**Homo sapiens Serum paraoxonase/arylesterase 2 (PON2) (entries 1 to 292 of 876)**

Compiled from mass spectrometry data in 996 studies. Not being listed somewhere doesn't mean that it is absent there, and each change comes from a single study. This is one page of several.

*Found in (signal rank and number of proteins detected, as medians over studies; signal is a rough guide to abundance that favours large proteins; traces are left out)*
LGG275 astrocytoma cells	#130 of 5300 (1 study)
QH cells	#150 of 3500 (1 study)
endothelial colony forming cells	#330 of 8300 (1 study)
blood outgrowth endothelial cells	#350 of 8300 (1 study)
bile duct	#280 of 4600 (1 study)
iPSC-derived astrocytes	#370 of 6800 (4 studies, 100 to 510)
MKN45 cells	#220 of 2400 (1 study)
iPSC-derived astrocytes (Homo sapiens with JC polyomavirus)	#440 of 7600 (1 study)
liver endothelial cells	#470 of 8400 (1 study)
diffuse intrinsic pontine glioma cells	#300 of 3300 (1 study)
KURAMOCHI cells	#400 of 5100 (1 study)
cardiac endothelial cells	#510 of 8400 (1 study)
H441 cells	#490 of 7700 (2 studies, 420 to 560)
A549-ACE2 cells (Homo sapiens with Severe acute respiratory syndrome-related coronavirus)	#440 of 5700 (1 study)
adrenal medulla	#290 of 2400 (1 study)
mammary xenograft tumor (Homo sapiens with Mus musculus)	#540 of 8100 (1 study)
iPSC-derived endothelial cells	#500 of 6700 (1 study)
RH36 cells	#400 of 4300 (1 study)
induced hepatocytes	#470 of 5900 (1 study)
amniotic fluid cells	#330 of 2700 (1 study)
cholangiocytes	#590 of 7500 (1 study)
lung endothelial cells	#650 of 8500 (1 study)
A549 cells (Homo sapiens with Influenza A virus)	#660 of 8600 (3 studies, 210 to 1000)
liver metastasis	#610 of 7000 (1 study)
BT40 cells	#510 of 4600 (1 study)
kidney endothelial cells	#700 of 8500 (1 study)
ABC-1 cells	#440 of 3300 (1 study)
LM3 cells	#560 of 5300 (1 study)
CaOV3 cells	#570 of 5000 (1 study)
organotypic epidermis	#660 of 6700 (1 study)
SaOS-2 cells	#600 of 5400 (2 studies, 480 to 730)
Huh7 cells (Homo sapiens with Dengue virus)	#360 of 1800 (1 study)
pluripotent stem cell-derived neurons	#540 of 4100 (1 study)
A549 cells	#660 of 6200 (28 studies, middle half 420 to 1200)
H4 cells	#610 of 5100 (1 study)
A549 cells (Homo sapiens with Severe acute respiratory syndrome coronavirus 2)	#550 of 4100 (4 studies, 310 to 1100)
brain endothelial cells	#820 of 8500 (1 study)
A549 cells (Homo sapiens with Human adenovirus C serotype 5)	#680 of 5600 (1 study)
OE33 cells	#620 of 4600 (2 studies, 360 to 880)
Huh-7 Lunet cells	#480 of 2700 (1 study)
placenta barrier model	#790 of 7000 (1 study)
germinal vesicle oocytes	#740 of 6000 (1 study)
glioma stem cells	#810 of 7000 (3 studies, 690 to 1100)
2-cell embryo	#760 of 6100 (1 study)
A549 cells (Homo sapiens with Influenza B virus)	#710 of 5300 (1 study)
colorectal cancer organoids	#770 of 6200 (3 studies, 360 to 1400)
proximal tubular epithelial cells	#780 of 6400 (1 study)
OMM2.3 cells	#570 of 3300 (1 study)
differentiated neural progenitor cells	#780 of 5900 (1 study)
glioblastoma tumor	#570 of 3100 (1 study)
kidney tubular epithelial cells	#980 of 9200 (1 study)
iPSC-derived dopaminergic neurons	#950 of 8800 (1 study)
internal thoracic artery endothelial cells	#560 of 3000 (1 study)
intestinal organoid monolayers (Homo sapiens with microbial community)	#810 of 6300 (1 study)
SUIT-2.028 cells	#430 of 1700 (1 study)
cerebellar cortex	#400 of 1500 (1 study)
K029A cells	#850 of 6600 (1 study)
liver sinusoidal endothelial cells	#880 of 6800 (1 study)
Huh7 cells (Homo sapiens with Poliovirus)	#450 of 1800 (1 study)
SK-MEL-28 cells	#900 of 7000 (2 studies, 820 to 980)
Huh7 cells	#900 of 7000 (12 studies, middle half 460 to 1100)
hepatic stellate cells	#870 of 6400 (1 study)
adrenal gland	#860 of 6300 (3 studies, 480 to 2400)
1321N1 cells	#1100 of 11000 (1 study)
prostate tumor orthograft (Homo sapiens with Mus musculus)	#600 of 3000 (1 study)
hepatocyte spheroids	#640 of 3200 (3 studies, 440 to 850)
RCC4 cells	#900 of 6300 (1 study)
HMy2.C1R cells	#1000 of 7700 (1 study)
GAMG cells	#960 of 7000 (2 studies, 850 to 1100)
LS180 cells	#1200 of 11000 (1 study)
astrocytes (Homo sapiens with Human immunodeficiency virus 1 with Severe acute respiratory syndrome coronavirus 2)	#870 of 5600 (1 study)
brainstem	#760 of 4000 (1 study)
astrocytes (Homo sapiens with Severe acute respiratory syndrome coronavirus 2)	#900 of 5600 (1 study)
astrocytes	#840 of 4800 (2 studies, 790 to 880)
BJ fibroblasts	#600 of 2500 (1 study)
lung tumor	#840 of 4700 (5 studies, 380 to 1500)
liver spheroids	#750 of 3700 (2 studies, 740 to 750)
kidney organoids	#760 of 3800 (2 studies, 730 to 800)
A-498 cells	#900 of 5300 (2 studies, 820 to 980)
oocytes	#540 of 1900 (1 study)
metastatic pancreatic ductal adenocarcinoma tumor	#1000 of 7000 (1 study)
U-87 MG cells	#1100 of 7400 (3 studies, 650 to 1200)
hepatocyte-like cells	#710 of 3300 (1 study)
C3A cells	#740 of 3400 (1 study)
iPSC-derived macrophages	#1100 of 7200 (2 studies, 710 to 1500)
cultured adipocytes	#990 of 6000 (1 study)
CuFi-5 cells	#780 of 3700 (1 study)
HUVEC	#1000 of 6000 (7 studies, 500 to 2200)
bronchial epithelial cells (Homo sapiens with Severe acute respiratory syndrome-related coronavirus)	#950 of 5400 (1 study)
HepG2 cells	#990 of 5800 (21 studies, middle half 700 to 1200)
KGN cells	#820 of 4100 (3 studies, 520 to 980)
intestinal epithelial cell monolayers	#960 of 5500 (1 study)
Caco-2 cells	#880 of 4500 (5 studies, 360 to 2500)
granulosa cells	#840 of 4000 (4 studies, 290 to 1200)
MDA-MB-415 cells	#840 of 4000 (1 study)
bronchial epithelial cells (Homo sapiens with Severe acute respiratory syndrome coronavirus 2)	#970 of 5400 (1 study)
EGI-1 cells	#1000 of 5800 (1 study)
cardiac microtissue	#770 of 3300 (1 study)
HBLAK cells	#660 of 2400 (1 study)
HMC3 cells	#1200 of 8100 (2 studies, 650 to 1800)
anterior lens capsule	#1000 of 5500 (1 study)
primary hepatocytes	#960 of 4900 (3 studies, 510 to 1100)
Huh7 cells (Homo sapiens with Zika virus)	#590 of 1800 (1 study)
OV231 cells	#1200 of 7200 (1 study)
high-grade glioma	#820 of 3500 (2 studies, 800 to 840)
LS1034 cells	#1200 of 7900 (1 study)
bronchial epithelial cells	#940 of 4600 (2 studies, 900 to 980)
ventricular zone	#710 of 2600 (1 study)
UPMM3 cells	#800 of 3200 (1 study)
Huh7 cells (Homo sapiens with SARS coronavirus)	#1100 of 6500 (1 study)
lung adenocarcinoma cells	#1200 of 7100 (2 studies, 720 to 1700)
hepatocytes	#850 of 3500 (7 studies, 580 to 1300)
451Lu cells	#900 of 4000 (1 study)
BxPC-3 cells	#830 of 3300 (3 studies, 830 to 1400)
iPSC-derived myoblasts	#1100 of 5700 (1 study)
CHLA-266 cells	#760 of 2700 (1 study)
SUIT-2 cells	#720 of 2500 (1 study)
NUGC-4 cells	#700 of 2300 (1 study)
N/TERT-1 keratinocytes	#1200 of 6900 (1 study)
olfactory bulb	#820 of 3000 (2 studies, 680 to 950)
aortic endothelial cells	#1200 of 6100 (2 studies, 950 to 1400)
cerebellum	#920 of 3700 (5 studies, 590 to 2300)
neural stem cells	#1400 of 8400 (2 studies, 830 to 1900)
colorectal adenoma	#1200 of 6300 (2 studies, 1100 to 1300)
UPMM2 cells	#820 of 3000 (1 study)
craniopharyngioma	#910 of 3600 (1 study)
medulla oblongata	#820 of 2900 (1 study)
blastocyst	#1200 of 5800 (1 study)
HCCLM3 cells	#1200 of 5800 (1 study)
HFF-1 cells (Homo sapiens with Monkeypox virus)	#840 of 3000 (1 study)
SU-DIPGXIII cells	#790 of 2600 (1 study)
SK-MEL-2 cells	#1300 of 6600 (1 study)
NCI-H23 cells	#1200 of 6100 (2 studies, 700 to 1700)
mesenchymal stem cells	#900 of 3300 (3 studies, 870 to 4300)
brain	#1100 of 4500 (4 studies, 350 to 2300)
enteroids	#1300 of 6300 (1 study)
786-O cells	#700 of 1900 (2 studies, 560 to 840)
thoracic aorta	#1300 of 6800 (1 study)
A549-hACE2 cells	#1300 of 6700 (1 study)
dermal fibroblasts	#1200 of 5300 (10 studies, middle half 750 to 1500)
NCI-H292 cells	#1300 of 6000 (1 study)
liver	#1100 of 4700 (21 studies, middle half 800 to 1200)
MCF10A cells	#1300 of 6000 (8 studies, middle half 980 to 2000)
iPSC-derived cardiomyocytes	#1300 of 6100 (6 studies, 970 to 1600)
NCI-H2030 cells	#1200 of 5600 (2 studies, 830 to 1600)
Huh1 cells	#1300 of 5900 (2 studies, 1100 to 1400)
NCH82 cells	#840 of 2600 (1 study)
EBC-1 cells	#1200 of 5000 (2 studies, 1100 to 1200)
coronary artery endothelial cells	#1000 of 3900 (4 studies, 350 to 1300)
RERF-LC-KJ cells	#950 of 3300 (1 study)
temporal artery	#1100 of 4200 (1 study)
HepaRG cells	#790 of 2200 (2 studies, 660 to 920)
AsPC-1 cells	#1100 of 4000 (3 studies, 470 to 1500)
SK-MEL-239 cells	#1200 of 4700 (1 study)
A549-hACE2 cells (Homo sapiens with Severe acute respiratory syndrome coronavirus 2)	#1400 of 6700 (1 study)
SCC-25 cells	#970 of 3300 (1 study)
epithelial cells	#910 of 2900 (1 study)
HPAF-II cells	#890 of 2700 (3 studies, 750 to 1300)
Huh7 cells (Homo sapiens with MERS coronavirus)	#1400 of 6900 (1 study)
myoblasts (Homo sapiens with Zika virus)	#990 of 3300 (1 study)
HCC827 cells	#1200 of 4500 (2 studies, 670 to 1700)
HGEK-16 gingival keratinocytes (Homo sapiens with Aggregatibacter aphrophilus with Aggregatibacter actinomycetemcomitans)	#1000 of 3300 (1 study)
RD cells	#1500 of 7700 (2 studies, 1300 to 1800)
glioblastoma cells	#1200 of 5000 (6 studies, 310 to 3500)
placenta	#880 of 2500 (1 study)
HGEK-16 gingival keratinocytes (Homo sapiens with Aggregatibacter actinomycetemcomitans)	#1000 of 3300 (1 study)
myospheres	#880 of 2500 (1 study)
SW1463 cells	#1600 of 8600 (1 study)
HFF-1 cells (Homo sapiens with Human betaherpesvirus 5)	#1300 of 5100 (1 study)
HGEK-16 gingival keratinocytes (Homo sapiens with Aggregatibacter aphrophilus)	#1000 of 3300 (1 study)
coronary artery smooth muscle cells	#1100 of 3600 (2 studies, 770 to 1400)
frontal lobe	#970 of 3000 (1 study)
MKN cells	#850 of 2200 (1 study)
gastric cancer cell lines	#1600 of 7500 (1 study)
substantia nigra	#1300 of 4800 (3 studies, 1000 to 1600)
liver microtissues	#660 of 1300 (1 study)
lung microvascular endothelial cells	#1200 of 4600 (1 study)
BeWo b30 cells	#1200 of 4000 (1 study)
H1944 cells	#940 of 2700 (1 study)
hippocampal graft (Homo sapiens with Mus musculus)	#1600 of 7600 (1 study)
QBI-293 cells	#1600 of 7000 (1 study)
Panc-1 cells	#1400 of 5900 (7 studies, 470 to 2600)
U251 cells	#1400 of 5400 (3 studies, 950 to 1800)
dermal lymphatic endothelial cells	#1300 of 4600 (1 study)
dentate gyrus	#1300 of 4900 (1 study)
GSC456 glioblastoma stem cells	#1600 of 7000 (1 study)
H4 neuroglioma cells	#1100 of 3500 (1 study)
jejunal enterocytes	#1500 of 6200 (1 study)
brain microvascular endothelial cells	#1300 of 4900 (5 studies, 860 to 2400)
HSMM-C3 cells	#1200 of 4100 (1 study)
MEL202 R625G-DEG cells	#1700 of 7900 (1 study)
H1299 cells	#1600 of 7300 (3 studies, 1400 to 1700)
hTERT RPE-1 cells	#1600 of 7100 (3 studies, 1300 to 2900)
MNT-1 cells	#1500 of 5800 (2 studies, 1200 to 1700)
bone marrow mesenchymal stromal cells	#1300 of 4800 (2 studies, 990 to 1700)
ACHN cells	#1100 of 3400 (1 study)
myotubes	#970 of 2500 (3 studies, 540 to 1400)
LNCaP cells	#1500 of 6000 (7 studies, 890 to 2300)
ReN-derived astrocytes	#940 of 2300 (1 study)
patient-derived tumoroids	#1600 of 6600 (1 study)
glioblastoma stem cells	#1100 of 2900 (2 studies, 600 to 1500)
OVCAR-3 cells	#1800 of 8700 (2 studies, 1300 to 2400)
PC-3 cells	#1500 of 5800 (10 studies, middle half 1200 to 1700)
paraganglioma	#1200 of 3500 (1 study)
NCI-H838 cells	#1100 of 3100 (1 study)
intracellular in epithelial cells (Pseudomonas aeruginosa with Homo sapiens)	#1300 of 4200 (1 study)
Huh7 cells (Homo sapiens with Severe acute respiratory syndrome coronavirus 2)	#1500 of 5900 (2 studies, 1100 to 1900)
WM-266-4 cells	#980 of 2500 (1 study)
cardiac fibroblasts	#1100 of 3200 (2 studies, 830 to 1400)
HSC-6 cells	#1100 of 3200 (1 study)
JHOC-5 cells	#1700 of 6900 (2 studies, 1500 to 1800)
22Rv1 cells	#1400 of 5100 (8 studies, middle half 1300 to 1700)
iPSC-derived midbrain progenitor cells	#1600 of 6700 (1 study)
WM239A cells	#1700 of 7200 (1 study)
differentiated neurons	#1100 of 3200 (1 study)
subcutaneous adipose tissue	#1300 of 3900 (3 studies, 760 to 1600)
N/TERT keratinocytes	#1400 of 4700 (1 study)
temporal cortex	#1400 of 4800 (2 studies, 1200 to 1600)
A549-ACE2 cells (Homo sapiens with Severe acute respiratory syndrome coronavirus 2)	#1500 of 5700 (3 studies, 440 to 2100)
pancreatic duct-like organoids	#1500 of 5200 (2 studies, 430 to 2500)
skin tumor	#1700 of 6500 (1 study)
skin organoid epidermis	#1700 of 7100 (1 study)
DKFZ-BT66 cells	#1600 of 5700 (1 study)
Calu-3 cells	#1800 of 7400 (2 studies, 1200 to 2400)
endometrial stromal cells	#740 of 1300 (1 study)
lentoid bodies	#1900 of 8700 (1 study)
HepAD38 cells	#1400 of 4400 (1 study)
pancreatic β-like cell spheroids	#1000 of 2400 (1 study)
iPSC-derived podocytes	#1200 of 3400 (1 study)
HGEK-16 gingival keratinocytes	#1200 of 3100 (1 study)
bladder cancer cell lines	#1500 of 4900 (1 study)
fibroblasts (Homo sapiens with Human betaherpesvirus 5)	#1700 of 6900 (1 study)
iris	#1100 of 2800 (1 study)
lung	#1400 of 4700 (7 studies, 490 to 2500)
white matter	#1300 of 3600 (3 studies, 840 to 2500)
visceral adipose tissue	#1000 of 2400 (2 studies, 700 to 1400)
SK-BR-3 cells	#1600 of 5600 (3 studies, 980 to 2600)
CFPAC-1 cells	#1000 of 2300 (1 study)
ERα-CALUX cells	#1500 of 4700 (1 study)
gingival fibroblasts (Homo sapiens with Human alphaherpesvirus 1)	#1500 of 5200 (1 study)
adipocytes	#1300 of 3700 (2 studies, 900 to 1700)
myoblasts	#1100 of 2700 (2 studies, 930 to 1300)
valve interstitial cells	#1900 of 7600 (1 study)
Calu-3 cells (Homo sapiens with Severe acute respiratory syndrome coronavirus 2)	#1800 of 7400 (4 studies, 910 to 3100)
cerebral organoids	#1700 of 6100 (7 studies, 920 to 2200)
pancreatic cancer cell lines	#1300 of 3500 (1 study)
cerebral cortex	#1600 of 5500 (5 studies, 600 to 2300)
pancreatic tumor epithelium	#1200 of 3200 (1 study)
SU.86.86 cells	#1900 of 7900 (1 study)
ovarian tumor	#1900 of 7300 (3 studies, 1700 to 3300)
umbilical vein endothelial cells	#1400 of 4100 (6 studies, 760 to 1700)
retina	#1400 of 4100 (2 studies, 660 to 2100)
low-grade serous ovarian cancer cells	#1300 of 3400 (1 study)
IGROV1 cells	#1600 of 5200 (1 study)
A549-ACE2 cells	#1700 of 5700 (3 studies, 450 to 2100)
TT cells	#2000 of 8100 (1 study)
PEO1 cells	#1700 of 6300 (1 study)
patient-derived glioblastoma cells	#1400 of 4100 (1 study)
HFF-1 cells	#1500 of 4700 (4 studies, 830 to 2600)
cardiac organoids	#1600 of 5200 (2 studies, 1100 to 2100)
cultured cancer cells	#2000 of 8300 (1 study)
DKFZ-BT40 cells	#1700 of 5600 (1 study)
pancreatic tumor	#1900 of 7600 (3 studies, 1700 to 2600)
Caco-2 cells (Homo sapiens with Severe acute respiratory syndrome coronavirus 2)	#1600 of 5100 (4 studies, 1200 to 2600)
hTERT-BJ-5ta fibroblasts	#1100 of 2300 (1 study)
OMM2.5 cells	#1300 of 3400 (1 study)
SF188 cells	#1200 of 2800 (1 study)
OE19 cells	#1300 of 3200 (1 study)
SK-N-SH cells (Homo sapiens with Severe acute respiratory syndrome coronavirus 2)	#1500 of 4600 (1 study)
choroid plexus organoids	#1800 of 6300 (1 study)
pericytes	#1800 of 6500 (1 study)
Hs 578T cells	#1700 of 5800 (1 study)
Caki-2 cells	#1300 of 3300 (1 study)
right ventricle myocardium	#1200 of 2600 (1 study)
motor cortex	#1300 of 3000 (1 study)
HUVEC-CS cells	#1800 of 5900 (1 study)
Hep3B2.1-7 cells	#1900 of 6600 (1 study)
skeletal muscle myotubes	#1400 of 3400 (2 studies, 870 to 1800)
low-grade serous ovarian carcinoma cell lines	#1700 of 5500 (1 study)
amnion	#1100 of 2100 (1 study)
DLD-1 cells	#1900 of 6600 (5 studies, 1300 to 2900)
1411H cells	#1100 of 2100 (1 study)
fibroblasts	#1800 of 5700 (6 studies, 910 to 5000)
testis	#1500 of 3900 (2 studies, 420 to 2500)
skin fibroblasts	#1500 of 3800 (7 studies, 970 to 2600)
hepatic progenitor cells	#1400 of 3400 (1 study)
colorectal tumor	#1500 of 4000 (3 studies, 1200 to 1900)
H1975 cells	#1300 of 3000 (1 study)
right atrial appendage	#1500 of 3900 (1 study)
NCI-H1975 cells	#1800 of 5500 (2 studies, 840 to 2700)
thrombus	#1100 of 2300 (1 study)
NIH:OVCAR-3 cells	#1700 of 4900 (1 study)